Arabidopsis thaliana seedlings heterozygous for plastid ribosomal protein uS10c versus wild type

Whole 3-day-old Arabidopsis thaliana seedlings carrying one deleted copy of uS10c (PRPS10; the us10c-1/+ line) were compared with wild type. uS10c is a nucleus-encoded protein of the plastid 30S ribosomal subunit. It is essential, so homozygous mutants die as embryos, but it is also haploinsufficient: heterozygous plants show variegated shoots and clumped chlorophyll. Heterozygous plants are obtained as progeny of heterozygous parents, which segregate.

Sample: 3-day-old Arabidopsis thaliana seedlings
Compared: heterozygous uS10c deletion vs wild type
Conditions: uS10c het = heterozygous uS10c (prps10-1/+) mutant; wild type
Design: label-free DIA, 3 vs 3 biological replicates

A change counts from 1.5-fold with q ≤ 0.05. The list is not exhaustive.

Of 3215 proteins tested, 109 were higher and 146 lower in “uS10c het” than in “wild type”.

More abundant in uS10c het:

| Gene | Description | Factor |
| --- | --- | --- |
| At1g27752 | Ubiquitin system component Cue protein | 36x |
| GPX1 | Phospholipid hydroperoxide glutathione peroxidase 1, chloroplastic | 33x |
| DCI1 | Delta(3,5)-Delta(2,4)-dienoyl-CoA isomerase, peroxisomal | 26x |
| CPK21 | Calcium-dependent protein kinase 21 | 18x |
| At4g16260 | Probable glucan endo-1,3-beta-glucosidase At4g16260 | 9.5x |
| KTI4 | Kunitz trypsin inhibitor 4 | 8.9x |
| AT3G48720.1 |  | 8.2x |
| At4g24330 | At4g24330 | 7.2x |
| EXL2 | Protein EXORDIUM-like 2 | 6.8x |
| At3g07570 | Cytochrome b561 and DOMON domain-containing protein At3g07570 | 6.2x |
| PME17 | Probable pectinesterase/pectinesterase inhibitor 17 | 5.8x |
| At3g28460 | Methyltransferase | 5.7x |
| SPK1 | Guanine nucleotide exchange factor SPIKE 1 | 5.1x |
| PIN3 | Auxin efflux carrier component 3 | 5x |
| PUR7 | Phosphoribosylaminoimidazole-succinocarboxamide synthase, chloroplastic | 4.9x |
| ALDH3I1 | Aldehyde dehydrogenase family 3 member I1, chloroplastic | 4.1x |
| PATROL1 | Protein unc-13 homolog | 4x |
| KLCR1 | Protein KINESIN LIGHT CHAIN-RELATED 1 | 3.9x |
| At2g47710 | Adenine nucleotide alpha hydrolases-like superfamily protein | 3.7x |
| FTIP4 | FT-interacting protein 4 | 3.6x |
| RPT2 | Root phototropism protein 2 | 3.6x |
| At3g55430 | glucan endo-1,3-beta-D-glucosidase | 3.4x |
| At5g39080 | Uncharacterized protein | 3.4x |
| CHLH | Magnesium-chelatase subunit ChlH, chloroplastic | 3.3x |
| PMI1 | Protein PLASTID MOVEMENT IMPAIRED 1 | 3.3x |
| At3g20790 | NAD(P)-binding Rossmann-fold superfamily protein | 3.2x |
| At1g23180 | ARM repeat superfamily protein | 3.2x |
| VIPP1 | Membrane-associated protein VIPP1, chloroplastic | 3x |
| MES2 | Methylesterase 2 | 3x |
| CLPB1 | Chaperone protein ClpB1 | 3x |
| AT5G65760.1 |  | 3x |
| CML20 | Probable calcium-binding protein CML20 | 2.9x |
| PRORP1 | Proteinaceous RNase P 1, chloroplastic/mitochondrial | 2.9x |
| BXL1 | Beta-D-xylosidase 1 | 2.8x |
| GSTU27 | Glutathione S-transferase U27 | 2.8x |
| SCPL8 | Serine carboxypeptidase-like 8 | 2.7x |
| At5g03900 | Uncharacterized protein At5g03900, chloroplastic | 2.7x |
| OOP | Organellar oligopeptidase A, chloroplastic/mitochondrial | 2.7x |
| CXE4 | Probable carboxylesterase 4, mitochondrial | 2.6x |
| SBP2 | Selenium-binding protein 2 | 2.6x |
| GRF9 | 14-3-3-like protein GF14 mu | 2.6x |
| FZL | Probable transmembrane GTPase FZO-like, chloroplastic | 2.6x |
| SSL4 | Protein STRICTOSIDINE SYNTHASE-LIKE 4 | 2.5x |
| BOU | Mitochondrial carnitine/acylcarnitine carrier-like protein | 2.5x |
| At1g06550 | 3-hydroxyisobutyryl-CoA hydrolase-like protein 5 | 2.4x |
| TGG2 | Myrosinase 2 | 2.4x |
| HEMA1 | Glutamyl-tRNA reductase 1, chloroplastic | 2.4x |
| At5g08650 | Translation factor GUF1 homolog, chloroplastic | 2.4x |
| PYRD | Riboflavin biosynthesis protein PYRD, chloroplastic | 2.3x |
| AP4M | AP-4 complex subunit mu | 2.3x |
| GSTU1 | Glutathione S-transferase U1 | 2.2x |
| At1g33590 | Leucine-rich repeat (LRR) family protein | 2.1x |
| SSL12 | Protein STRICTOSIDINE SYNTHASE-LIKE 12 | 2.1x |
| APS2 | ATP sulfurylase 2 | 2.1x |
| D14 | Strigolactone esterase D14 | 2.1x |
| CCD1 | Carotenoid 9,10(9',10')-cleavage dioxygenase 1 | 2.1x |
| APP2 | Aminopeptidase P2 | 2x |
| CLC-A | Chloride channel protein CLC-a | 2x |
| MTERF4 | Transcription termination factor MTERF4, chloroplastic | 2x |
| RAP | RAP domain-containing protein, chloroplastic | 2x |
| GPAT8 | Probable glycerol-3-phosphate acyltransferase 8 | 2x |
| At5g46420 | Uncharacterized protein At5g46420 | 1.9x |
| RPL13D | Large ribosomal subunit protein eL13x | 1.9x |
| At5g12110 | Elongation factor 1-beta 1 | 1.9x |
| DOX1 | Alpha-dioxygenase 1 | 1.9x |
| GSTF6 | Glutathione S-transferase F6 | 1.9x |
| FDH | 3-ketoacyl-CoA synthase 10 | 1.8x |
| SPP | Stromal processing peptidase, chloroplastic | 1.8x |
| At1g78820 | EP1-like glycoprotein 1 | 1.8x |
| GAD2 | Glutamate decarboxylase 2 | 1.8x |
| PER34 | Peroxidase 34 | 1.8x |
| BXL7 | Probable beta-D-xylosidase 7 | 1.8x |
| TWN2 | Valine--tRNA ligase, mitochondrial 1 | 1.7x |
| TIP2-1 | Aquaporin TIP2-1 | 1.7x |
| KAT5 | 3-ketoacyl-CoA thiolase 5, peroxisomal | 1.7x |
| HST | Shikimate O-hydroxycinnamoyltransferase | 1.7x |
| JAL11 | Jacalin-related lectin 11 | 1.7x |
| At5g66470 | GTPase ERA-like, chloroplastic | 1.7x |
| RPS3AB | Small ribosomal subunit protein eS1y | 1.6x |
| LKHA4 | Leucine aminopeptidase | 1.6x |
| AT2G26740.1 |  | 1.6x |
| At1g78830 | EP1-like glycoprotein 2 | 1.6x |
| PER32 | Peroxidase 32 | 1.6x |
| PAP2 | Probable plastid-lipid-associated protein 2, chloroplastic | 1.6x |
| PIP1-3 | Aquaporin PIP1-3 | 1.6x |
| BSL2 | Serine/threonine-protein phosphatase BSL2 | 1.6x |
| PIP2-2 | Aquaporin PIP2-2 | 1.6x |
| NIA1 | Nitrate reductase [NADH] 1 | 1.6x |
| BFRUCT4 | Acid beta-fructofuranosidase 4, vacuolar | 1.6x |
| NAD-ME2 | NAD-dependent malic enzyme 2, mitochondrial | 1.6x |
| At2g35410 | Putative chloroplast RNA binding protein | 1.6x |
| At2g05830 | Methylthioribose-1-phosphate isomerase | 1.5x |
| TGG1 | Myrosinase 1 | 1.5x |
| FLR1 | Leucine-rich repeat protein FLOR 1 | 1.5x |
| CYP71B2 | Cytochrome P450 71B2 | 1.5x |
| BFRUCT3 | Acid beta-fructofuranosidase 3, vacuolar | 1.5x |

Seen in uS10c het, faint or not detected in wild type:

| Gene | Description | Replicates detected |
| --- | --- | --- |
| At4g25900 | glucose-6-phosphate 1-epimerase | 3/3 |
| FLN2 | Fructokinase-like 2, chloroplastic | 3/3 |
| IPS1 | Inositol-3-phosphate synthase isozyme 1 | 3/3 |
| PER16 | Peroxidase 16 | 3/3 |
| At4g01037 | Protein WHAT'S THIS FACTOR 1 homolog, chloroplastic | 3/3 |
| CRYD | Cryptochrome DASH, chloroplastic/mitochondrial | 3/3 |
| At5g44730 | (thale cress) hypothetical protein | 3/3 |
| BGAL9 | Beta-galactosidase 9 | 3/3 |
| AT1G60850.1 |  | 3/3 |
| AKRP | Ankyrin repeat domain-containing protein, chloroplastic | 3/3 |
| ISPD | 2-C-methyl-D-erythritol 4-phosphate cytidylyltransferase, chloroplastic | 3/3 |
| PDE338 | Protein PIGMENT DEFECTIVE 338, chloroplastic | 3/3 |
| At5g11680 | Classical AGP protein | 3/3 |

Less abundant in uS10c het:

| Gene name | Protein name | Factor |
| --- | --- | --- |
| RFC1 | Replication factor C subunit 1 | 76x |
| PAS2 | Very-long-chain (3R)-3-hydroxyacyl-CoA dehydratase PASTICCINO 2 | 35x |
| AT3G12670.1 |  | 13x |
| MEE40 | Pentatricopeptide repeat-containing protein At3g53700, chloroplastic | 8.7x |
| MFT | Protein MOTHER of FT and TFL1 | 7x |
| At1g70820 | phosphoglucomutase (alpha-D-glucose-1,6-bisphosphate-dependent) | 6.1x |
| At2g25355 | Ribosomal RNA-processing protein 40 | 5.6x |
| At2g18540 | Vicilin-like seed storage protein At2g18540 | 5x |
| At2g15900 | Sorting nexin-13 | 4.8x |
| At3g05260 | Glucose and ribitol dehydrogenase homolog 2 | 4.5x |
| NSN1 | Guanine nucleotide-binding protein-like NSN1 | 4.5x |
| CRA1 | 12S seed storage protein CRA1 | 4.5x |
| RAB18 | Dehydrin Rab18 | 4.4x |
| LEA | Probable dehydrin LEA | 4.4x |
| CRC | 12S seed storage protein CRC | 4x |
| PHB4 | Prohibitin-4, mitochondrial | 4x |
| At1g29320 | At1g29320 | 4x |
| PER1 | 1-Cys peroxiredoxin PER1 | 3.9x |
| AT2S1 | 2S seed storage protein 1 | 3.7x |
| OL2 | Oleosin 20.3 kDa | 3.7x |
| AT5G50600.1 |  | 3.6x |
| RH7 | DEAD-box ATP-dependent RNA helicase 7 | 3.6x |
| CRB | 12S seed storage protein CRB | 3.4x |
| RH52 | DEAD-box ATP-dependent RNA helicase 52 | 3.4x |
| PAP85 | Vicilin-like seed storage protein At3g22640 | 3.3x |
| At2g18560 | Putative flavonol 3-O-glucosyltransferase | 3.2x |
| At1g65090 | Nucleolin | 3.2x |
| PXG1 | Peroxygenase 1 | 3.1x |
| ChlADR1 | NADPH-dependent aldehyde reductase 1, chloroplastic | 3x |
| At4g25140 | Oleosin 18.5 kDa | 3x |
| At3g18570 | Oleosin family protein | 3x |
| AT2S3 | 2S seed storage protein 3 | 2.9x |
| At3g17520 | Late embryogenesis abundant protein (LEA) family protein | 2.9x |
| OBAP2C | Oil body-associated protein 2C | 2.9x |
| PI4KA1 | Phosphatidylinositol 4-kinase alpha 1 | 2.9x |
| UGT89B1 | Flavonol 3-O-glucosyltransferase UGT89B1 | 2.9x |
| RH5 | DEAD-box ATP-dependent RNA helicase 5 | 2.9x |
| PXG2 | Peroxygenase 2 | 2.9x |
| APA2 | Aspartic proteinase A2 | 2.9x |
| CRD | 12S seed storage protein CRD | 2.8x |
| At4g36700 | Vicilin-like seed storage protein At4g36700 | 2.8x |
| CKA4 | Casein kinase II subunit alpha-4, chloroplastic | 2.8x |
| At5g04600 | (thale cress) hypothetical protein | 2.8x |
| LEA29 | Late embryogenesis abundant protein 29 | 2.8x |
| At1g64650 | Molybdate-anion transporter | 2.7x |
| psbE | Cytochrome b559 subunit alpha | 2.7x |
| At3g01570 | Oleosin 5 | 2.7x |
| ATS3 | Embryo-specific protein ATS3 | 2.7x |
| At2g28490 | Vicilin-like seed storage protein At2g28490 | 2.7x |
| LHCA2 | Photosystem I chlorophyll a/b-binding protein 2, chloroplastic | 2.6x |
| At5g40420 | Oleosin 21.2 kDa | 2.6x |
| AT1G05240.1 |  | 2.6x |
| ATTI7 | Defensin-like protein 192 | 2.6x |
| PSAE1 | Photosystem I reaction center subunit IV A, chloroplastic | 2.5x |
| petB | Cytochrome b6 | 2.4x |
| TIP3-2/TIP3-1 | Probable aquaporin TIP3-2 | 2.4x |
| psbH | Photosystem II reaction center protein H | 2.4x |
| rpoB | DNA-directed RNA polymerase subunit beta | 2.4x |
| At3g23620 | Ribosome production factor 2 homolog | 2.3x |
| PSAL | Photosystem I reaction center subunit XI, chloroplastic | 2.3x |
| At5g01300 | PEBP (Phosphatidylethanolamine-binding protein) family protein | 2.3x |
| At5g15810 | tRNA (guanine(26)-N(2))-dimethyltransferase 1 | 2.2x |
| NSP2 | Thiohydroximate-O-sulfate sulfur/sulfate-lyase (nitrile-forming) NSP2 | 2.2x |
| APS4 | ATP sulfurylase 4, chloroplastic | 2.2x |
| At5g66090 | Cell wall integrity/stress response component | 2.1x |
| psaC | Photosystem I iron-sulfur center | 2.1x |
| TIC214 | Protein TIC 214 | 2x |
| RPS10 | Small ribosomal subunit protein uS10c | 2x |
| RBP47B | Polyadenylate-binding protein RBP47B | 2x |
| ECT2 | YTH domain-containing protein ECT2 | 2x |
| OBAP1A | Oil body-associated protein 1A | 2x |
| rps7-A | Small ribosomal subunit protein uS7cz/uS7cy | 2x |
| AT1G25260.1 |  | 2x |
| LHCA3 | Photosystem I chlorophyll a/b-binding protein 3-1, chloroplastic | 2x |
| OBAP2A | Oil body-associated protein 2A | 2x |
| PORB | Protochlorophyllide reductase B, chloroplastic | 2x |
| PSAF | Photosystem I reaction center subunit III, chloroplastic | 1.9x |
| psaB | Photosystem I P700 chlorophyll a apoprotein A2 | 1.9x |
| RGP3 | UDP-arabinopyranose mutase 3 | 1.9x |
| psaA | Photosystem I P700 chlorophyll a apoprotein A1 | 1.9x |
| At1g14950 | (thale cress) hypothetical protein | 1.9x |
| TIF3K1 | Eukaryotic translation initiation factor 3 subunit K | 1.9x |
| PSAD2/psaD1 | Photosystem I reaction center subunit II-2, chloroplastic | 1.9x |
| At3g58450 | (thale cress) hypothetical protein | 1.9x |
| At5g01210 | AT5g01210/F7J8_190 | 1.9x |
| At4g36195 | Prolyl carboxypeptidase like protein | 1.9x |
| PSBQ2 | Oxygen-evolving enhancer protein 3-2, chloroplastic | 1.9x |
| rps5 | Small ribosomal subunit protein uS5c | 1.9x |
| psbB | Photosystem II CP47 reaction center protein | 1.9x |
| SUS3 | Sucrose synthase 3 | 1.8x |
| AT1G29910.1 |  | 1.8x |
| ATPD | ATP synthase subunit delta, chloroplastic | 1.8x |
| psbD | Photosystem II D2 protein | 1.8x |
| rps2 | Small ribosomal subunit protein uS2c | 1.8x |
| CBSX1 | CBS domain-containing protein CBSX1, chloroplastic | 1.8x |
| psbC | Photosystem II CP43 reaction center protein | 1.8x |
| RPS16-1 | Small ribosomal subunit protein bS16cy | 1.8x |
| At3g15260 | Probable protein phosphatase 2C 39 | 1.8x |
| RPS1 | Small ribosomal subunit protein bS1c | 1.8x |
| petC | Cytochrome b6-f complex iron-sulfur subunit, chloroplastic | 1.8x |
| AT1G20225.1 |  | 1.8x |
| rps12-A | Small ribosomal subunit protein uS12cz/uS12cy | 1.8x |
| rps3 | Small ribosomal subunit protein uS3c | 1.8x |
| LHCB2.2/LHCB2.1/LHCB2.4 | Chlorophyll a-b binding protein 2.2, chloroplastic | 1.8x |
| HDT1 | Histone deacetylase HDT1 | 1.7x |
| At4g12130 | Putative transferase At4g12130, mitochondrial | 1.7x |
| psbA | Photosystem II protein D1 | 1.7x |
| NUCL1 | Nucleolin 1 | 1.7x |
| REC2 | Protein REDUCED CHLOROPLAST COVERAGE 2 | 1.7x |
| rps19 | Small ribosomal subunit protein uS19c | 1.7x |
| At5g48220 | indole-3-glycerol-phosphate synthase | 1.7x |
| RCCR | Red chlorophyll catabolite reductase, chloroplastic | 1.7x |
| RPS9 | Small ribosomal subunit protein uS9c | 1.7x |
| RPS20 | Small ribosomal subunit protein bS20c | 1.7x |
| ycf4 | Photosystem I assembly protein Ycf4 | 1.7x |
| rps4 | Small ribosomal subunit protein uS4c | 1.7x |
| RPS13 | Small ribosomal subunit protein uS13c | 1.7x |
| rpl20 | Large ribosomal subunit protein bL20c | 1.6x |
| APA3 | Aspartic proteinase A3 | 1.6x |
| rps8 | Small ribosomal subunit protein uS8c | 1.6x |
| RBG7 | Glycine-rich RNA-binding protein 7 | 1.6x |
| rps11 | Small ribosomal subunit protein uS11c | 1.6x |
| TPP2 | Tripeptidyl-peptidase 2 | 1.6x |
| ndhH | NAD(P)H-quinone oxidoreductase subunit H, chloroplastic | 1.6x |
| rps15 | Small ribosomal subunit protein uS15c | 1.6x |
| rpl14 | Large ribosomal subunit protein uL14c | 1.6x |
| At1g54860 | (thale cress) hypothetical protein | 1.6x |
| NADP-ME1 | NADP-dependent malic enzyme 1 | 1.6x |
| accD | Acetyl-coenzyme A carboxylase carboxyl transferase subunit beta, chloroplastic | 1.6x |
| At2g37230 | Large ribosomal subunit protein mL102 (rPPR5) | 1.6x |
| EIF(ISO)4G2 | Eukaryotic translation initiation factor isoform 4G-2 | 1.6x |
| PSBP1 | Oxygen-evolving enhancer protein 2-1, chloroplastic | 1.6x |
| APA1 | Aspartic proteinase A1 | 1.6x |
| At4g32260 | ATPase b'-subunit | 1.6x |
| MPPalpha2 | Probable mitochondrial-processing peptidase subunit alpha-2, chloroplastic/mitochondrial | 1.5x |
| RPL9 | Large ribosomal subunit protein bL9c | 1.5x |
| At3g03920 | Putative H/ACA ribonucleoprotein complex subunit 1-like protein 1 | 1.5x |
| atpB | ATP synthase subunit beta, chloroplastic | 1.5x |
| LTPG1 | Non-specific lipid transfer protein GPI-anchored 1 | 1.5x |
| RPS17 | Small ribosomal subunit protein uS17c | 1.5x |
| RPL15 | Large ribosomal subunit protein uL15c | 1.5x |
| THI1 | Thiamine thiazole synthase, chloroplastic | 1.5x |
| RPL24 | Large ribosomal subunit protein uL24c | 1.5x |
| RPL4 | Large ribosomal subunit protein uL4c | 1.5x |
| RPL3A | Large ribosomal subunit protein uL3c | 1.5x |
| RPL10 | Large ribosomal subunit protein uL10c | 1.5x |

Plastid-encoded photosystem and ribosomal proteins are only modestly lower here. A larger group of seed maturation proteins is also lower, including 12S cruciferins, a 2S albumin, an oleosin and the dehydrins RAB18 and LEA. That pattern may reflect differences in germination timing or in the seed batches rather than uS10c dosage alone.